TMED9 – Transmembrane p24 trafficking protein 9 in Equus caballus

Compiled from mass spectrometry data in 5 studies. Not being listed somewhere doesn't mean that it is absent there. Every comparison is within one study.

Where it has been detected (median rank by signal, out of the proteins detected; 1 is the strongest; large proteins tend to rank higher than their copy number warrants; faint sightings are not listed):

- superficial digital flexor tendon — #720 of 4600 (1 study)
- common digital extensor tendon — #810 of 3800 (1 study)
- deep digital flexor tendon — #890 of 3900 (1 study)
- myofibroblasts — #820 of 3200 (1 study)
- articular cartilage — #980 of 3000 (1 study)
- endometrium — #930 of 2000 (1 study)
- left ventricle — #2000 of 4500 (1 study)
- right atrium — #2100 of 4800 (1 study)
- right ventricle — #2200 of 4600 (1 study)
- left atrium — #2200 of 4500 (1 study)